# Bos taurus SMARCA2 – SMARCA2 protein

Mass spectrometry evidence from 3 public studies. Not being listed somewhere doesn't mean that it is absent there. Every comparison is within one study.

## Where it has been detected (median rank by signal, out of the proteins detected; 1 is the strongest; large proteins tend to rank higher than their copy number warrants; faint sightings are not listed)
• anterior pituitary  rank 980 of 3800 (1 study)
• testis  rank 1700 of 4400 (1 study)
• arcuate nucleus  rank 1800 of 4300 (1 study)